wu:fb16f03, Eukaryotic translation initiation factor 4 gamma 1 in Danio rerio

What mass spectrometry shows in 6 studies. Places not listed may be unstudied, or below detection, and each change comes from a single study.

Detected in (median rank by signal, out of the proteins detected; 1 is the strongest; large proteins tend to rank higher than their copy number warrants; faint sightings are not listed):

• embryo [#1200 of 4600 (2 studies, 950 to 1400)]
• liver [#2400 of 5200 (1 study)]
• larva [#3300 of 6000 (1 study)]
• sperm [#3100 of 4700 (1 study)]
• larval trunk [#3500 of 5700 (1 study)]